Protein changes on day 6 of NGN2-driven neuron induction from human H9 embryonic stem cells (rows 1–205 of 5765)

Day-6 cultures from H9 human embryonic stem cells induced to express NGN2, a proneural transcription factor that directs stem cells into excitatory neurons, are compared here with undifferentiated cells. The study used these induced neurons to map how the endoplasmic reticulum proteome is remodelled by selective autophagy as neurons form.

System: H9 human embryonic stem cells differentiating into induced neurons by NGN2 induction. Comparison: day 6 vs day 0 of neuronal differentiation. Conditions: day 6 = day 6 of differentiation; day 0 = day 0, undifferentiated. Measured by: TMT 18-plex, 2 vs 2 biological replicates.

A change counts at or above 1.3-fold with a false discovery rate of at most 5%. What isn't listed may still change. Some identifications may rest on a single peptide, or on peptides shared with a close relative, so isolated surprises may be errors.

Of 8561 proteins tested, 2916 were higher and 2849 lower in “day 6” than in “day 0”.

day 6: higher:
- B4GALNT1 – Beta-1,4 N-acetylgalactosaminyltransferase 1  100×, 2/2 agree, q=2e-07
- S100A1 – Protein S100-A1  96×, 2/2 agree, q=1e-06
- APOBEC2 – C->U-editing enzyme APOBEC-2  87×, 2/2 agree, q=1e-08
- PALMD – Palmdelphin  74×, 2/2 agree, q=5e-09
- POU3F2 – POU domain, class 3, transcription factor 2  59×, 2/2 agree, q=1e-07
- NTRK1 – High affinity nerve growth factor receptor  53×, 2/2 agree, q=5e-06
- ACTL6B – Actin-like protein 6B  52×, 2/2 agree, q=5e-09
- TGFB2 – Transforming growth factor beta-2 proprotein  49×, 2/2 agree, q=7e-09
- GGT5 – Glutathione hydrolase 5 proenzyme  46×, 2/2 agree, q=4e-09
- CDKN2C – Cyclin-dependent kinase 4 inhibitor C  46×, 2/2 agree, q=5e-07
- SLC44A3 – Choline transporter-like protein 3  38×, 2/2 agree, q=3e-09
- SLC18A3 – Vesicular acetylcholine transporter  37×, 2/2 agree, q=4e-07
- UNC45B – Protein unc-45 homolog B  37×, 2/2 agree, q=3e-09
- EBF1 – Transcription factor COE1  35×, 2/2 agree, q=9e-09
- MVP – Major vault protein  33×, 2/2 agree, q=1e-09
- FMN2 – Formin-2  32×, 2/2 agree, q=2e-08
- CADM3 – Cell adhesion molecule 3  30×, 2/2 agree, q=5e-08
- ARSF – Arylsulfatase F  29×, 2/2 agree, q=9e-07
- CA4 – Carbonic anhydrase 4  28×, 2/2 agree, q=3e-09
- BASP1 – Brain acid soluble protein 1  28×, 2/2 agree, q=6e-09
- INA – Alpha-internexin  27×, 2/2 agree, q=2e-07
- EBF3 – Transcription factor COE3  26×, 2/2 agree, q=6e-09
- GRK5 – G protein-coupled receptor kinase 5  25×, 2/2 agree, q=2e-09
- ZEB2 – Zinc finger E-box-binding homeobox 2  25×, 2/2 agree, q=3e-09
- EYA4 – Protein phosphatase EYA4  25×, 2/2 agree, q=8e-09
- CNTN4 – Contactin-4  25×, 2/2 agree, q=1e-07
- SLC17A7 – Vesicular glutamate transporter 1  25×, 2/2 agree, q=8e-08
- CLDN5 – Claudin-5  24×, 2/2 agree, q=3e-08
- ELAVL3 – ELAV-like protein 3  24×, 2/2 agree, q=4e-09
- TPPP3 – Tubulin polymerization-promoting protein family member 3  23×, 2/2 agree, q=2e-07
- CAT – Catalase  23×, 2/2 agree, q=2e-05
- PPP1R9A – Neurabin-1  22×, 2/2 agree, q=2e-07
- TAGLN3 – Transgelin-3  22×, 2/2 agree, q=1e-07
- GLIPR2 – Golgi-associated plant pathogenesis-related protein 1  22×, 2/2 agree, q=1e-08
- SVOP – Synaptic vesicle 2-related protein  21×, 2/2 agree, q=6e-07
- CHRNB4 – Neuronal acetylcholine receptor subunit beta-4  21×, 2/2 agree, q=6e-08
- LMOD1 – Leiomodin-1  21×, 2/2 agree, q=2e-06
- SYP – Synaptophysin  21×, 2/2 agree, q=2e-09
- ELOVL2 – Very long chain fatty acid elongase 2  21×, 2/2 agree, q=5e-09
- GREB1L – GREB1-like protein  21×, 2/2 agree, q=7e-08
- CADM1 – Cell adhesion molecule 1  20×, 2/2 agree, q=2e-08
- CNTN3 – Contactin-3  20×, 2/2 agree, q=4e-08
- SVIL – Supervillin  20×, 2/2 agree, q=2e-09
- PDLIM3 – PDZ and LIM domain protein 3  20×, 2/2 agree, q=2e-08
- NIM1K – Serine/threonine-protein kinase NIM1  20×, 2/2 agree, q=4e-08
- ODC1 – Ornithine decarboxylase  19×, 2/2 agree, q=7e-09
- PPP1R9B – Neurabin-2  19×, 2/2 agree, q=9e-09
- STX1A – Syntaxin-1A  18×, 2/2 agree, q=8e-09
- CHGB – Secretogranin-1  17×, 2/2 agree, q=2e-08
- HPCA – Neuron-specific calcium-binding protein hippocalcin  17×, 2/2 agree, q=7e-09
- PTGS2 – Prostaglandin G/H synthase 2  17×, 2/2 agree, q=4e-08
- CHN2 – Beta-chimaerin  16×, 2/2 agree, q=1e-08
- NCALD – Neurocalcin-delta  16×, 2/2 agree, q=2e-09
- CRACD – Capping protein-inhibiting regulator of actin dynamics  16×, 2/2 agree, q=5e-09
- DCLK2 – Serine/threonine-protein kinase DCLK2  16×, 2/2 agree, q=1e-08
- PAX5 – Paired box protein Pax-5  16×, 2/2 agree, q=7e-08
- SCD5 – Stearoyl-CoA desaturase 5  16×, 2/2 agree, q=2e-06
- P2RX3 – P2X purinoceptor 3  16×, 2/2 agree, q=4e-09
- PTGS1 – Prostaglandin G/H synthase 1  15×, 2/2 agree, q=3e-09
- XKR7 – XK-related protein 7  15×, 2/2 agree, q=1e-07
- CDH15 – Cadherin-15  15×, 2/2 agree, q=7e-09
- LOXL4 – Lysyl oxidase homolog 4  15×, 2/2 agree, q=8e-09
- ZNF185 – Zinc finger protein 185  15×, 2/2 agree, q=8e-09
- RIN2 – Ras and Rab interactor 2  15×, 2/2 agree, q=7e-07
- NEFL – Neurofilament light polypeptide  15×, 2/2 agree, q=1e-07
- PRTG – Protogenin  14×, 2/2 agree, q=5e-07
- FOXP2 – Forkhead box protein P2  14×, 2/2 agree, q=8e-09
- TMEM132E – Transmembrane protein 132E  14×, 2/2 agree, q=4e-08
- ELAVL2 – ELAV-like protein 2  14×, 2/2 agree, q=6e-08
- ZEB1 – Zinc finger E-box-binding homeobox 1  14×, 2/2 agree, q=3e-08
- AMH – Muellerian-inhibiting factor  14×, 2/2 agree, q=4e-07
- PRRT1 – Proline-rich transmembrane protein 1  14×, 2/2 agree, q=6e-06
- MAN2B2 – Epididymis-specific alpha-mannosidase  14×, 2/2 agree, q=1e-08
- SORCS2 – VPS10 domain-containing receptor SorCS2  13×, 2/2 agree, q=4e-09
- CDKN1B – Cyclin-dependent kinase inhibitor 1B  13×, 2/2 agree, q=3e-07
- PPP1R18 – Phostensin  13×, 2/2 agree, q=5e-07
- APBB3 – Amyloid-beta A4 precursor protein-binding family B member 3  13×, 2/2 agree, q=7e-08
- TENM4 – Teneurin-4  13×, 2/2 agree, q=1e-08
- NR2F2 – COUP transcription factor 2  13×, 2/2 agree, q=6e-08
- DCX – Neuronal migration protein doublecortin  13×, 2/2 agree, q=2e-07
- IGDCC4 – Immunoglobulin superfamily DCC subclass member 4  13×, 2/2 agree, q=5e-09
- PHC2 – Polyhomeotic-like protein 2  12×, 2/2 agree, q=3e-09
- PPP1R14A – Protein phosphatase 1 regulatory subunit 14A  12×, 2/2 agree, q=3e-08
- SMPD3 – Sphingomyelin phosphodiesterase 3  12×, 2/2 agree, q=8e-08
- AGT – Angiotensinogen  12×, 2/2 agree, q=8e-09
- PROS1 – Vitamin K-dependent protein S  12×, 2/2 agree, q=1e-07
- GPRIN3 – G protein-regulated inducer of neurite outgrowth 3  12×, 2/2 agree, q=1e-07
- ZBTB18 – Zinc finger and BTB domain-containing protein 18  12×, 2/2 agree, q=3e-08
- ARHGEF25 – Rho guanine nucleotide exchange factor 25  12×, 2/2 agree, q=7e-08
- KALRN – Kalirin  12×, 2/2 agree, q=4e-09
- CNTN2 – Contactin-2  12×, 2/2 agree, q=5e-09
- SEMA3C – Semaphorin-3C  12×, 2/2 agree, q=5e-08
- ATP1B2 – Sodium/potassium-transporting ATPase subunit beta-2  12×, 2/2 agree, q=1e-08
- PKDCC – Extracellular tyrosine-protein kinase PKDCC  12×, 2/2 agree, q=7e-08
- LRFN1 – Leucine-rich repeat and fibronectin type III domain-containing protein 1  12×, 2/2 agree, q=3e-08
- ABCD2 – ATP-binding cassette sub-family D member 2  12×, 2/2 agree, q=6e-08
- SUSD2 – Sushi domain-containing protein 2  12×, 2/2 agree, q=1e-07
- CNRIP1 – CB1 cannabinoid receptor-interacting protein 1  12×, 2/2 agree, q=7e-09
- GPCPD1 – Glycerophosphocholine phosphodiesterase GPCPD1  12×, 2/2 agree, q=3e-09
- CNTFR – Ciliary neurotrophic factor receptor subunit alpha  12×, 2/2 agree, q=3e-08
- NPR2 – Atrial natriuretic peptide receptor 2  11×, 2/2 agree, q=9e-09
- PDE1A – Dual specificity calcium/calmodulin-dependent 3',5'-cyclic nucleotide phosphodiesterase 1A  11×, 2/2 agree, q=1e-08

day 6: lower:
- L1TD1 – LINE-1 type transposase domain-containing protein 1  330×, 2/2 agree, q=8e-10
- FAM83G – Protein FAM83G  140×, 2/2 agree, q=2e-08
- ANOS1 – Anosmin-1  120×, 2/2 agree, q=2e-08
- ZSCAN10 – Zinc finger and SCAN domain-containing protein 10  120×, 2/2 agree, q=1e-09
- LARGE2 – Xylosyl- and glucuronyltransferase LARGE2  100×, 2/2 agree, q=5e-09
- PLPP2 – Phospholipid phosphatase 2  100×, 2/2 agree, q=9e-09
- CDH3 – Cadherin-3  82×, 2/2 agree, q=1e-09
- C6orf132 – Uncharacterized protein C6orf132  71×, 2/2 agree, q=5e-09
- RAB25 – Ras-related protein Rab-25  66×, 2/2 agree, q=2e-07
- CRIPTO – Protein Cripto  62×, 2/2 agree, q=2e-08
- DNMT3B – DNA (cytosine-5)-methyltransferase 3B  60×, 2/2 agree, q=1e-09
- RAB17 – Ras-related protein Rab-17  60×, 2/2 agree, q=1e-07
- GAL – Galanin peptides  57×, 2/2 agree, q=2e-08
- VRTN – Vertnin  56×, 2/2 agree, q=2e-09
- CLDN6 – Claudin-6  56×, 2/2 agree, q=8e-09
- PRDM14 – PR domain zinc finger protein 14  54×, 2/2 agree, q=4e-09
- KLHDC7A – Kelch domain-containing protein 7A  52×, 2/2 agree, q=5e-08
- FAM83F – Protein FAM83F  50×, 2/2 agree, q=3e-07
- MARVELD3 – MARVEL domain-containing protein 3  44×, 2/2 agree, q=1e-08
- GALNT3 – Polypeptide N-acetylgalactosaminyltransferase 3  39×, 2/2 agree, q=9e-09
- RARRES2 – Retinoic acid receptor responder protein 2  39×, 2/2 agree, q=9e-09
- EIF4E1B – Eukaryotic translation initiation factor 4E type 1B  37×, 2/2 agree, q=1e-07
- EPCAM – Epithelial cell adhesion molecule  36×, 2/2 agree, q=2e-09
- IDO1 – Indoleamine 2,3-dioxygenase 1  36×, 2/2 agree, q=6e-09
- RAB19 – Ras-related protein Rab-19  35×, 2/2 agree, q=2e-07
- DPEP1 – Dipeptidase 1  34×, 2/2 agree, q=4e-07
- MID1IP1 – Mid1-interacting protein 1  33×, 2/2 agree, q=5e-07
- EPHA1 – Ephrin type-A receptor 1  32×, 2/2 agree, q=5e-09
- ERBB3 – Receptor tyrosine-protein kinase erbB-3  32×, 2/2 agree, q=3e-07
- SLC38A2 – Sodium-coupled neutral amino acid symporter 2  32×, 2/2 agree, q=5e-09
- PHF13 – PHD finger protein 13  31×, 2/2 agree, q=3e-06
- CDH1 – Cadherin-1  30×, 2/2 agree, q=1e-09
- SYT6 – Synaptotagmin-6  30×, 2/2 agree, q=5e-08
- CCDC141 – Coiled-coil domain-containing protein 141  29×, 2/2 agree, q=2e-08
- SPINT1 – Kunitz-type protease inhibitor 1  28×, 2/2 agree, q=3e-09
- RBPMS2 – RNA-binding protein with multiple splicing 2  28×, 2/2 agree, q=8e-09
- FBLIM1 – Filamin-binding LIM protein 1  27×, 2/2 agree, q=3e-08
- RIPOR2 – Rho family-interacting cell polarization regulator 2  26×, 2/2 agree, q=7e-09
- RASGRP2 – RAS guanyl-releasing protein 2  26×, 2/2 agree, q=2e-09
- MMP25 – Matrix metalloproteinase-25  26×, 2/2 agree, q=3e-08
- KCTD14 – BTB/POZ domain-containing protein KCTD14  25×, 2/2 agree, q=5e-08
- ELMO3 – Engulfment and cell motility protein 3  25×, 2/2 agree, q=1e-08
- CYP2S1 – Cytochrome P450 2S1  24×, 2/2 agree, q=2e-09
- KDR – Vascular endothelial growth factor receptor 2  24×, 2/2 agree, q=4e-09
- PRSS8 – Prostasin  24×, 2/2 agree, q=5e-09
- PPL – Periplakin  24×, 2/2 agree, q=4e-09
- CD74 – HLA class II histocompatibility antigen gamma chain  23×, 2/2 agree, q=5e-09
- PYCARD – Apoptosis-associated speck-like protein containing a CARD  23×, 2/2 agree, q=2e-09
- CAVIN1 – Caveolae-associated protein 1  22×, 2/2 agree, q=1e-06
- PRR5-ARHGAP8 – PRR5-ARHGAP8 readthrough, PRR5-ARHGAP8 readthrough  22×, 2/2 agree, q=3e-07
- ESRP1 – Epithelial splicing regulatory protein 1  22×, 2/2 agree, q=3e-09
- PIPOX – Peroxisomal sarcosine oxidase  22×, 2/2 agree, q=4e-09
- OCLN – Occludin  22×, 2/2 agree, q=3e-09
- SLC7A3 – Cationic amino acid transporter 3  22×, 2/2 agree, q=5e-09
- DPPA4 – Developmental pluripotency-associated protein 4  22×, 2/2 agree, q=1e-08
- CHLSN – Protein cholesin  22×, 2/2 agree, q=4e-06
- SLC1A3 – Excitatory amino acid transporter 1  21×, 2/2 agree, q=1e-08
- FGFR4 – Fibroblast growth factor receptor 4  20×, 2/2 agree, q=1e-07
- CAPN6 – Calpain-6  20×, 2/2 agree, q=5e-09
- TOR4A – Torsin-4A  20×, 2/2 agree, q=1e-06
- MAT1A – S-adenosylmethionine synthase isoform type-1  18×, 2/2 agree, q=5e-07
- LCK – Tyrosine-protein kinase Lck  18×, 2/2 agree, q=7e-09
- AP1M2 – AP-1 complex subunit mu-2  18×, 2/2 agree, q=2e-09
- NSG1 – Neuronal vesicle trafficking-associated protein 1  17×, 2/2 agree, q=4e-07
- NTS – Neurotensin/neuromedin N  17×, 2/2 agree, q=1e-07
- GLT8D2 – Glycosyltransferase 8 domain-containing protein 2  17×, 2/2 agree, q=2e-08
- TC2N – Tandem C2 domains nuclear protein  17×, 2/2 agree, q=3e-08
- APOBEC3B – DNA dC->dU-editing enzyme APOBEC-3B  17×, 2/2 agree, q=1e-08
- FRAS1 – Extracellular matrix organizing protein FRAS1  16×, 2/2 agree, q=5e-09
- TDRP – Testis development-related protein  16×, 2/2 agree, q=4e-09
- CCL26 – C-C motif chemokine 26  16×, 2/2 agree, q=8e-07
- TPM1 – Tropomyosin alpha-1 chain  16×, 2/2 agree, q=4e-09
- ITGB5 – Integrin beta-5  15×, 2/2 agree, q=3e-09
- SHANK2 – SH3 and multiple ankyrin repeat domains protein 2  15×, 2/2 agree, q=5e-09
- SARG – Specifically androgen-regulated gene protein  15×, 2/2 agree, q=2e-08
- RET – Proto-oncogene tyrosine-protein kinase receptor Ret  15×, 2/2 agree, q=2e-07
- FAR2 – Fatty acyl-CoA reductase 2  14×, 2/2 agree, q=2e-08
- BAIAP2L1 – BAR/IMD domain-containing adapter protein 2-like 1  14×, 2/2 agree, q=5e-09
- SLC6A6 – Sodium- and chloride-dependent taurine transporter  14×, 2/2 agree, q=7e-09
- ARHGEF16 – Rho guanine nucleotide exchange factor 16  14×, 2/2 agree, q=2e-09
- SLC2A1 – Solute carrier family 2, facilitated glucose transporter member 1  14×, 2/2 agree, q=2e-09
- SFRP2 – Secreted frizzled-related protein 2  14×, 2/2 agree, q=2e-07
- PRKCH – Protein kinase C eta type  14×, 2/2 agree, q=4e-08
- PODXL – Podocalyxin  14×, 2/2 agree, q=2e-09
- EPPK1 – Epiplakin  14×, 2/2 agree, q=2e-09
- ARAP3 – Arf-GAP with Rho-GAP domain, ANK repeat and PH domain-containing protein 3  14×, 2/2 agree, q=2e-09
- CAVIN3 – Caveolae-associated protein 3  14×, 2/2 agree, q=4e-08
- DSG2 – Desmoglein-2  14×, 2/2 agree, q=2e-09
- NAT2 – Arylamine N-acetyltransferase 2  13×, 2/2 agree, q=1e-06
- TNK1 – Non-receptor tyrosine-protein kinase TNK1  13×, 2/2 agree, q=6e-08
- MAP7 – Ensconsin  13×, 2/2 agree, q=3e-09
- DUSP6 – Dual specificity protein phosphatase 6  12×, 2/2 agree, q=5e-08
- SEL1L3 – Protein sel-1 homolog 3  12×, 2/2 agree, q=1e-08
- PARP14 – Protein mono-ADP-ribosyltransferase PARP14  12×, 2/2 agree, q=7e-09
- ST14 – Suppressor of tumorigenicity 14 protein  12×, 2/2 agree, q=3e-08
- IRF6 – Interferon regulatory factor 6  12×, 2/2 agree, q=6e-09
- LIN28A – Protein lin-28 homolog A  11×, 2/2 agree, q=5e-09
- IGSF1 – Immunoglobulin superfamily member 1  11×, 2/2 agree, q=4e-09
- RND3 – Rho-related GTP-binding protein RhoE  11×, 2/2 agree, q=3e-09
- SMPDL3B – Acid sphingomyelinase-like phosphodiesterase 3b  11×, 2/2 agree, q=3e-09
- ITGA6 – Integrin alpha-6  11×, 2/2 agree, q=3e-09
- SALL2 – Sal-like protein 2  11×, 2/2 agree, q=5e-09

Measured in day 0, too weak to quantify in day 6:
- NFE2L3 – Nuclear factor erythroid 2-related factor 3  2/2 replicates

Neuronal proteins including alpha-internexin, ELAVL3, BASP1, contactin-4 and the transcription factors EBF1 and EBF3 are strongly raised. Both the vesicular glutamate transporter SLC17A7 and the vesicular acetylcholine transporter SLC18A3 increase. L1TD1 falls about 330-fold, and epithelial proteins such as EPCAM, CDH3, CLDN6 and RAB25 fall sharply as the stem cell epithelium is lost.